Title: At3g02650 (Small ribosomal subunit protein mS80 (rPPR6)) in Arabidopsis thaliana

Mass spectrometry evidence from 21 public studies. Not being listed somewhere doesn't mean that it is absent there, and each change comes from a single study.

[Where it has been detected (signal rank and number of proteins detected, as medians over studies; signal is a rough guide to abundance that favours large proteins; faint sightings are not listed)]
• mature pollen [#1400 of 3700 (1 study)]
• cell suspension culture [#1700 of 4800 (1 study)]
• root [#2100 of 6600 (5 studies, 910 to 3300)]
• seedling [#2800 of 6100 (3 studies, 2700 to 4500)]
• whole plant [#3000 of 4900 (3 studies, 2300 to 5000)]
• seed [#5400 of 7800 (1 study)]

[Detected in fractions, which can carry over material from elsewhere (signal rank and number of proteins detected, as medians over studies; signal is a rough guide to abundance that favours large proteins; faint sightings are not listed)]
• cultured cells, clathrin-coated vesicles [#190 of 3400 (1 study)]
• cell suspension culture, soluble fraction [#1300 of 6000 (1 study)]

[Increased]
• ciaf1-1 mutant vs wild type Col-0 — leaves of mature rosette of Arabidopsis thaliana — 1.5x (n=2)
• lon1-1 mutant vs wild type Col-0 — 8-day-old dark-grown seedlings of Arabidopsis thaliana — 2.5x (n=3)
• nitrogen starvation vs control with nitrogen — Arabidopsis thaliana Col-0 plants — 1.6x (n=4)

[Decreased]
• Cvi-0 vs Col-0, imbibed seeds, monosomal fraction — seeds of Arabidopsis thaliana accession Cvi-0 vs seeds of Arabidopsis thaliana accession Col-0 — 2.5x (n=3)
• 72 h white light vs 0 h (etiolated) — whole seedlings of Arabidopsis thaliana Col-0 grown 3 days in the dark — 3.1x (n=3)
• 96 h white light vs 0 h (etiolated) — whole seedlings of Arabidopsis thaliana Col-0 grown 3 days in the dark — 2.1x (n=3)

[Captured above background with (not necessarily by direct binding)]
• IMTACT affinity-purified vs crude mitochondrial fraction, flower buds — mitochondria from flower buds of Arabidopsis thaliana expressing the IMTACT construct — 2.7x (n=4)
• mtIF3-HA pull-down vs wild-type control pull-down — anti-HA pull-downs from mitochondria purified from Arabidopsis thaliana — 10x (n=2)